## ALDOB (Fructose-bisphosphate aldolase B) in Bos taurus

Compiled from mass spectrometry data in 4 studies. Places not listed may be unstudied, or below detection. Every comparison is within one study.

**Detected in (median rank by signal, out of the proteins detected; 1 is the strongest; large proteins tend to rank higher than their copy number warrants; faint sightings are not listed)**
  kidney — #9 of 5200 (1 study)
  liver — #16 of 720 (1 study)
  rumen wall — #340 of 560 (1 study)

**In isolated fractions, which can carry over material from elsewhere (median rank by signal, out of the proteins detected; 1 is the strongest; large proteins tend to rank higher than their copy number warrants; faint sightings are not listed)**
  liver, membranes — #29 of 1000 (1 study)
  fetal bovine serum, small extracellular vesicles — #100 of 800 (1 study)